Tesk1 – Dual specificity testis-specific protein kinase 1, Mus musculus

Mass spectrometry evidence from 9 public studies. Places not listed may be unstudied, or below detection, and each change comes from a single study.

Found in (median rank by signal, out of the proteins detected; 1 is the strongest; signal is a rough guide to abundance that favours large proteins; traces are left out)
* testis; #4800 of 8400 (1 study)
* MIN6 cells; #5200 of 8300 (1 study)
* cerebral cortex; #4800 of 7000 (1 study)
* pancreatic islets; #5700 of 8500 (2 studies, 5600 to 5700)

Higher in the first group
* round spermatids vs late diplotene spermatocytes [sorted male germ cells from mouse testis]: 2.1x (n=3)

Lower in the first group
* Kdm5b knockout pool vs wild type [immortalized adult-derived mouse microglial (IMG) cells]: 1.5x (n=3)
* early pachytene vs zygotene spermatocytes [sorted male germ cells from mouse testis]: 2.2x (n=3)

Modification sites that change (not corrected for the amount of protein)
* S439 and/or S443 phosphorylation (O70146): JAK2 V617F vs wild-type JAK2, both untreated [mouse Ba/F3 pro-B cells expressing JAK2]: 1.6x higher (n=4)
* S443 phosphorylation (O70146): pilocarpine-induced status epilepticus vs mock treatment, both 4 h after, diazepam given to both [hippocampus of adult male C57BL/6N mice]: 1.4x higher (n=4)